## Hap1 – Huntingtin-associated protein 1 in Rattus norvegicus

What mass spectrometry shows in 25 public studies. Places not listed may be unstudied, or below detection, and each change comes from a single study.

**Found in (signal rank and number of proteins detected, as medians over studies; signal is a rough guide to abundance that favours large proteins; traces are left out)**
  medial amygdala  rank 740 of 4500 (1 study)
  neurointermediate lobe of pituitary  rank 1300 of 7400 (2 studies, 810 to 1800)
  spinal cord  rank 1300 of 6200 (3 studies, 640 to 3600)
  lateral septum  rank 1000 of 3800 (1 study)
  cortical neurons  rank 1600 of 4700 (1 study)
  brain  rank 1800 of 3600 (4 studies, 1200 to 3000)
  nucleus accumbens  rank 2700 of 5900 (2 studies, 2000 to 3400)
  frontal cortex  rank 2900 of 6700 (1 study)
  PC12 cells  rank 2300 of 3600 (3 studies, 890 to 2400)
  hippocampus  rank 3000 of 5600 (4 studies, 1700 to 4700)
  cultured neuronal cells  rank 3200 of 6300 (1 study)
  INS-1 cells  rank 3400 of 5000 (1 study)

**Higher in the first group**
  Staufen2 knockdown vs control shRNA — cultured cortical neurons of rat — 1.5-fold (n=4)
  NHE6 knockout vs wild type — hippocampus of 8.5-month-old male rats — 1.5-fold (n=7)

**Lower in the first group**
  thapsigargin 200 nM (4 h) vs untreated — rat INS-1E insulinoma cells — 2-fold (n=2)
  thapsigargin 200 nM (16 h) vs untreated — rat INS-1E insulinoma cells — 2.1-fold (n=2)
  thapsigargin 200 nM (24 h) vs untreated — rat INS-1E insulinoma cells — 2.1-fold (n=2)
  cryoapplication spinal cord injury site vs intact (15 h) — spinal cord of adult Sprague-Dawley rats — 1.9-fold (n=2)